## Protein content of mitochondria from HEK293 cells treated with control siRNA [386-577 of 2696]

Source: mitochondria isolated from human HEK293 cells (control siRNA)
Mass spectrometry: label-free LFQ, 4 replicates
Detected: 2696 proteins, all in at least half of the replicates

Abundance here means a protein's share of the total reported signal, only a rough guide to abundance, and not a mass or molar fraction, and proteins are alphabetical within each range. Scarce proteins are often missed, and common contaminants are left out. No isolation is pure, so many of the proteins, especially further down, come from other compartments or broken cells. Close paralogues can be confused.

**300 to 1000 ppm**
gene	accession	description	usual_location
ABCB10	Q9NRK6	ATP-binding cassette sub-family B member 10, mitochondrial	mitochondrion
ABCB7	O75027	Iron-sulfur clusters transporter ABCB7, mitochondrial	mitochondrion
ACOT13	Q9NPJ3	Acyl-coenzyme A thioesterase 13	cytoplasm and cytosol
ACSL4	O60488	Long-chain-fatty-acid--CoA ligase 4	mitochondrion and peroxisome
ACSS1	Q9NUB1	Acetyl-coenzyme A synthetase 2-like, mitochondrial	mitochondrion
AGPS	O00116	Alkyldihydroxyacetonephosphate synthase, peroxisomal	peroxisome
AHNAK	Q09666	Neuroblast differentiation-associated protein AHNAK	nucleus
ALDH4A1	P30038	Delta-1-pyrroline-5-carboxylate dehydrogenase, mitochondrial	mitochondrion
ALDH9A1	P49189	4-trimethylaminobutyraldehyde dehydrogenase	cytoplasm and cytosol
AP2B1	P63010	AP-2 complex subunit beta	cell membrane and membrane
ATP2B1	P20020	Plasma membrane calcium-transporting ATPase 1	cell membrane and basolateral cell membrane
ATP6V1A	P38606	V-type proton ATPase catalytic subunit A	cytoplasm and cytosol
ATP6V1B2	P21281	V-type proton ATPase subunit B, brain isoform	apical cell membrane and melanosome
ATPAF1	Q5TC12	ATP synthase mitochondrial F1 complex assembly factor 1	mitochondrion
BCAP31	P51572	B-cell receptor-associated protein 31	endoplasmic reticulum
BCL2L13	Q9BXK5	Bcl-2-like protein 13	mitochondrion and nucleus
BPHL	Q86WA6	Serine hydrolase BPHL	mitochondrion
CCDC47	Q96A33	PAT complex subunit CCDC47	endoplasmic reticulum and rough endoplasmic reticulum membrane
CCT3	P49368	T-complex protein 1 subunit gamma	cytoplasm
CCT5	P48643	T-complex protein 1 subunit epsilon	cytoplasm and cytoskeleton
CCT6A	P40227	T-complex protein 1 subunit zeta	cytoplasm
CNP	P09543	2',3'-cyclic-nucleotide 3'-phosphodiesterase	membrane and melanosome
CNPY2	Q9Y2B0	Protein canopy homolog 2	endoplasmic reticulum
COA3	Q9Y2R0	Cytochrome c oxidase assembly factor 3 homolog, mitochondrial	mitochondrion
COA7	Q96BR5	Cytochrome c oxidase assembly factor 7	mitochondrion
COQ8B	Q96D53	Atypical kinase COQ8B, mitochondrial	mitochondrion and cytoplasm
COQ9	O75208	Ubiquinone biosynthesis protein COQ9, mitochondrial	mitochondrion
CORO7	P57737	Coronin-7	Golgi and cytoplasmic vesicle
COX15	Q7KZN9	Heme A synthase COX15	mitochondrion
COX17	Q14061	Cytochrome c oxidase copper chaperone	mitochondrion and cytoplasm
CRTAP	O75718	Cartilage-associated protein	secreted and extracellular space
CTNND1	O60716	Catenin delta-1	cell junction and adherens junction
CTSC	P53634	Dipeptidyl peptidase 1	lysosome
CYB5R1	Q9UHQ9	NADH-cytochrome b5 reductase 1	membrane
DCXR	Q7Z4W1	L-xylulose reductase	membrane
DDOST	P39656	Dolichyl-diphosphooligosaccharide--protein glycosyltransferase 48 kDa subunit	endoplasmic reticulum
DDX28	Q9NUL7	Probable ATP-dependent RNA helicase DDX28	nucleus and mitochondrion
DHTKD1	Q96HY7	2-oxoadipate dehydrogenase complex component E1	mitochondrion
DNAJC11	Q9NVH1	DnaJ homolog subfamily C member 11	mitochondrion
EARS2	Q5JPH6	Nondiscriminating glutamyl-tRNA synthetase EARS2, mitochondrial	mitochondrion
ECSIT	Q9BQ95	Evolutionarily conserved signaling intermediate in Toll pathway, mitochondrial	cytoplasm and nucleus
EIF4A1	P60842	Eukaryotic initiation factor 4A-I	cytoplasm and perinuclear region
ELAC2	Q9BQ52	Zinc phosphodiesterase ELAC protein 2	mitochondrion and nucleus
EPB41L3	Q9Y2J2	Band 4.1-like protein 3	cytoplasm and cytoskeleton
ERAL1	O75616	GTPase Era, mitochondrial	mitochondrion
ESYT1	Q9BSJ8	Extended synaptotagmin-1	endoplasmic reticulum and cell membrane
ETFDH	Q16134	Electron transfer flavoprotein-ubiquinone oxidoreductase, mitochondrial	mitochondrion
FAHD1	Q6P587	Oxaloacetate tautomerase FAHD1, mitochondrial	mitochondrion and cytoplasm
FAM136A	Q96C01	Protein FAM136A	
FASTKD2	Q9NYY8	FAST kinase domain-containing protein 2, mitochondrial	mitochondrion
FKBP8	Q14318	Peptidyl-prolyl cis-trans isomerase FKBP8	mitochondrion
FLNB	O75369	Filamin-B	cytoplasm and cell cortex
GADD45GIP1	Q8TAE8	Large ribosomal subunit protein mL64	mitochondrion and nucleus
GNAS	P63092	Guanine nucleotide-binding protein G(s) subunit alpha isoforms short	cell membrane
GSR	P00390	Glutathione reductase, mitochondrial	mitochondrion and cytoplasm
GSTK1	Q9Y2Q3	Glutathione S-transferase kappa 1	peroxisome
H3C15	Q71DI3	Histone H3.2	nucleus and chromosome
HACD3	Q9P035	Very-long-chain (3R)-3-hydroxyacyl-CoA dehydratase 3	endoplasmic reticulum
HARS2	P49590	Histidine--tRNA ligase, mitochondrial	mitochondrion
HAX1	O00165	HCLS1-associated protein X-1	mitochondrion and endoplasmic reticulum
HEXA	P06865	Beta-hexosaminidase subunit alpha	lysosome
HYOU1	Q9Y4L1	Hypoxia up-regulated protein 1	endoplasmic reticulum
IBA57	Q5T440	Iron-sulfur cluster assembly factor IBA57, mitochondrial	mitochondrion
JUP	P14923	Junction plakoglobin	cell junction and adherens junction
LARS2	Q15031	Leucine--tRNA ligase, mitochondrial	mitochondrion
LCP1	P13796	Plastin-2	cytoplasm and cytoskeleton
LDHA	P00338	L-lactate dehydrogenase A chain	cytoplasm
LGALS3BP	Q08380	Galectin-3-binding protein	secreted and extracellular space
LMAN2	Q12907	Vesicular integral-membrane protein VIP36	endoplasmic reticulum and Golgi
LMNB1	P20700	Lamin-B1	nucleus
MARCKS	P29966	Myristoylated alanine-rich C-kinase substrate	cell membrane and cytoplasm
MGME1	Q9BQP7	Mitochondrial genome maintenance exonuclease 1	mitochondrion
MGST3	O14880	Glutathione S-transferase 3, mitochondrial	mitochondrion
MIA3	Q5JRA6	Transport and Golgi organization protein 1 homolog	endoplasmic reticulum
MIF	P14174	Macrophage migration inhibitory factor	secreted and cytoplasm
MIX23	Q4VC31	Protein MIX23	
MMAB	Q96EY8	Corrinoid adenosyltransferase MMAB	mitochondrion
MRM3	Q9HC36	rRNA methyltransferase 3, mitochondrial	mitochondrion
MRPL1	Q9BYD6	Large ribosomal subunit protein uL1m	mitochondrion
MRPL10	Q7Z7H8	Large ribosomal subunit protein uL10m	mitochondrion
MRPL11	Q9Y3B7	Large ribosomal subunit protein uL11m	mitochondrion
MRPL16	Q9NX20	Large ribosomal subunit protein uL16m	mitochondrion
MRPL19	P49406	Large ribosomal subunit protein bL19m	mitochondrion
MRPL24	Q96A35	Large ribosomal subunit protein uL24m	mitochondrion
MRPL28	Q13084	Large ribosomal subunit protein bL28m	mitochondrion
MRPL3	P09001	Large ribosomal subunit protein uL3m	mitochondrion
MRPL40	Q9NQ50	Large ribosomal subunit protein mL40	mitochondrion
MRPL41	Q8IXM3	Large ribosomal subunit protein mL41	mitochondrion
MRPL42	Q9Y6G3	Large ribosomal subunit protein mL42	mitochondrion
MRPL47	Q9HD33	Large ribosomal subunit protein uL29m	mitochondrion
MRPL54	Q6P161	Large ribosomal subunit protein mL54	mitochondrion
MRPL58	Q14197	Large ribosomal subunit protein mL62	mitochondrion
MRPL9	Q9BYD2	Large ribosomal subunit protein bL9m	mitochondrion
MRPS10	P82664	Small ribosomal subunit protein uS10m	mitochondrion
MRPS17	Q9Y2R5	Small ribosomal subunit protein uS17m	mitochondrion
MRPS2	Q9Y399	Small ribosomal subunit protein uS2m	mitochondrion
MRPS28	Q9Y2Q9	Small ribosomal subunit protein bS1m	mitochondrion
MRPS30	Q9NP92	Large ribosomal subunit protein mL65	mitochondrion
MRPS5	P82675	Small ribosomal subunit protein uS5m	mitochondrion
MSN	P26038	Moesin	cell membrane and cytoplasm
MTHFD1	P11586	C-1-tetrahydrofolate synthase, cytoplasmic	cytoplasm
NADK2	Q4G0N4	NAD kinase 2, mitochondrial	mitochondrion
NAXE	Q8NCW5	NAD(P)H-hydrate epimerase	mitochondrion and secreted
NDUFA3	O95167	NADH dehydrogenase [ubiquinone] 1 alpha subcomplex subunit 3	mitochondrion
NDUFAF7	Q7L592	Protein arginine methyltransferase NDUFAF7, mitochondrial	mitochondrion
NDUFB8	O95169	NADH dehydrogenase [ubiquinone] 1 beta subcomplex subunit 8, mitochondrial	mitochondrion
NDUFS4	O43181	NADH dehydrogenase [ubiquinone] iron-sulfur protein 4, mitochondrial	mitochondrion
NDUFS7	O75251	NADH dehydrogenase [ubiquinone] iron-sulfur protein 7, mitochondrial	mitochondrion
NIPSNAP3A	Q9UFN0	Protein NipSnap homolog 3A	cytoplasm and cytosol
NOMO1	Q15155	BOS complex subunit NOMO1	endoplasmic reticulum
NPC2	P61916	NPC intracellular cholesterol transporter 2	secreted and endoplasmic reticulum
NPM1	P06748	Nucleophosmin	nucleus and nucleolus
PC	P11498	Pyruvate carboxylase, mitochondrial	mitochondrion
PCCB	P05166	Propionyl-CoA carboxylase beta chain, mitochondrial	mitochondrion
PCK2	Q16822	Phosphoenolpyruvate carboxykinase [GTP], mitochondrial	mitochondrion
PCMT1	P22061	Protein-L-isoaspartate(D-aspartate) O-methyltransferase	cytoplasm and cytosol
PEBP1	P30086	Phosphatidylethanolamine-binding protein 1	cytoplasm
PPA1	Q15181	Inorganic pyrophosphatase	cytoplasm
PPP1CC	P36873	Serine/threonine-protein phosphatase PP1-gamma catalytic subunit	cytoplasm and nucleus
PPP2R1A	P30153	Serine/threonine-protein phosphatase 2A 65 kDa regulatory subunit A alpha isoform	cytoplasm and nucleus
PRDX2	P32119	Peroxiredoxin-2	cytoplasm
PRKDC	P78527	DNA-dependent protein kinase catalytic subunit	nucleus and nucleolus
PYCR1	P32322	Pyrroline-5-carboxylate reductase 1, mitochondrial	mitochondrion
RAB5C	P51148	Ras-related protein Rab-5C	cell membrane and early endosome membrane
RAC1/RAC2	P63000	Ras-related C3 botulinum toxin substrate 1	cell membrane and melanosome
RANBP2	P49792	E3 SUMO-protein ligase RanBP2	nucleus and nuclear pore complex
RHOA	P61586	Transforming protein RhoA	cell membrane and cytoplasm
RMDN3	Q96TC7	Regulator of microtubule dynamics protein 3	mitochondrion and cytoplasm
RPL10A	P62906	Large ribosomal subunit protein uL1	cytoplasm
RPL27A	P46776	Large ribosomal subunit protein uL15	cytoplasm
RPL4	P36578	Large ribosomal subunit protein uL4	cytoplasm
RPL5	P46777	Large ribosomal subunit protein uL18	cytoplasm and nucleus
RPLP2	P05387	Large ribosomal subunit protein P2	
RRBP1	Q9P2E9	Ribosome-binding protein 1	endoplasmic reticulum
SCARB2	Q14108	Lysosome membrane protein 2	lysosome
SCP2	P22307	Sterol carrier protein 2	peroxisome and cytoplasm
SDHC	Q99643	Succinate dehydrogenase cytochrome b560 subunit, mitochondrial	mitochondrion
SEC63	Q9UGP8	Translocation protein SEC63 homolog	endoplasmic reticulum
SERPINH1	P50454	Serpin H1	endoplasmic reticulum
SFXN3	Q9BWM7	Sideroflexin-3	mitochondrion
SLC16A1	P53985	Monocarboxylate transporter 1	cell membrane and basolateral cell membrane
SLC35A4	L0R6Q1	SLC35A4 upstream open reading frame protein	mitochondrion
SOD1	P00441	Superoxide dismutase [Cu-Zn]	cytoplasm and nucleus
SSR4	P51571	Translocon-associated protein subunit delta	endoplasmic reticulum
TAMM41	Q96BW9	Phosphatidate cytidylyltransferase, mitochondrial	mitochondrion
TECR	Q9NZ01	Very-long-chain enoyl-CoA reductase	endoplasmic reticulum
TIMM8A	O60220	Mitochondrial import inner membrane translocase subunit Tim8 A	mitochondrion
TKT	P29401	Transketolase	
TM9SF3	Q9HD45	Transmembrane 9 superfamily member 3	membrane
TP53	P04637	Cellular tumor antigen p53	cytoplasm and nucleus
UQCC2	Q9BRT2	Ubiquinol-cytochrome c reductase complex assembly factor 2	mitochondrion
VCP	P55072	Transitional endoplasmic reticulum ATPase	cytoplasm and cytosol
VWA8	A3KMH1	von Willebrand factor A domain-containing protein 8	mitochondrion and peroxisome
WARS2	Q9UGM6	Tryptophan--tRNA ligase, mitochondrial	mitochondrion
XPNPEP3	Q9NQH7	Xaa-Pro aminopeptidase 3	mitochondrion and cytoplasm
YBX1	P67809	Y-box-binding protein 1	cytoplasm and nucleus
YWHAB	P31946	14-3-3 protein beta/alpha	cytoplasm and melanosome
YWHAZ	P63104	14-3-3 protein zeta/delta	cytoplasm and melanosome

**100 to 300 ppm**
gene_name	protein_id	name	usual_location
ATP5MJ	P56378	ATP synthase F(0) complex subunit j, mitochondrial	mitochondrion
ATP5MK	Q96IX5	ATP synthase F(0) complex subunit k, mitochondrial	mitochondrion
BCS1L	Q9Y276	Mitochondrial chaperone BCS1	mitochondrion
CCT4	P50991	T-complex protein 1 subunit delta	cytoplasm and melanosome
CCT7	Q99832	T-complex protein 1 subunit eta	cytoplasm
CD63	P08962	CD63 antigen	cell membrane and lysosome
CDC42	P60953	Cell division control protein 42 homolog	cell membrane and cytoplasm
COQ5	Q5HYK3	2-methoxy-6-polyprenyl-1,4-benzoquinol methylase, mitochondrial	mitochondrion
EPHX1	P07099	Epoxide hydrolase 1	microsome membrane and endoplasmic reticulum
FASTKD5	Q7L8L6	FAST kinase domain-containing protein 5, mitochondrial	mitochondrion
FLOT1	O75955	Flotillin-1	cell membrane and endosome
FLOT2	Q14254	Flotillin-2	cell membrane and membrane
FTH1	P02794	Ferritin heavy chain	cytoplasm and lysosome
HCCS	P53701	Holocytochrome c-type synthase	mitochondrion and membrane
HK1	P19367	Hexokinase-1	mitochondrion and cytoplasm
ISOC2	Q96AB3	Isochorismatase domain-containing protein 2	cytoplasm and nucleus
KRT8	P05787	Keratin, type II cytoskeletal 8	cytoplasm and nucleus
LAMP1	P11279	Lysosome-associated membrane glycoprotein 1	lysosome and endosome membrane
MYO1C	O00159	Unconventional myosin-Ic	cytoplasm and nucleus
NDUFA12	Q9UI09	NADH dehydrogenase [ubiquinone] 1 alpha subcomplex subunit 12	mitochondrion
NDUFA7	O95182	NADH dehydrogenase [ubiquinone] 1 alpha subcomplex subunit 7	mitochondrion
NDUFAF3	Q9BU61	NADH dehydrogenase [ubiquinone] 1 alpha subcomplex assembly factor 3	nucleus and mitochondrion
NDUFB1	O75438	NADH dehydrogenase [ubiquinone] 1 beta subcomplex subunit 1	mitochondrion
PABPC1	P11940	Polyadenylate-binding protein 1	cytoplasm and stress granule
PGAM1	P18669	Phosphoglycerate mutase 1	
PHGDH	O43175	D-3-phosphoglycerate dehydrogenase	
PLS3	P13797	Plastin-3	cytoplasm
PTGES2	Q9H7Z7	Prostaglandin E synthase 2	Golgi and cytoplasm
RACK1	P63244	Small ribosomal subunit protein RACK1	cell membrane and cytoplasm
RPSA	P08865	Small ribosomal subunit protein uS2	cell membrane and cytoplasm
SCO1	O75880	Protein SCO1 homolog, mitochondrial	mitochondrion
STT3A	P46977	Dolichyl-diphosphooligosaccharide--protein glycosyltransferase subunit STT3A	endoplasmic reticulum
THNSL1	Q8IYQ7	Threonine synthase-like 1	
UCHL1	P09936	Ubiquitin carboxyl-terminal hydrolase isozyme L1	cytoplasm and endoplasmic reticulum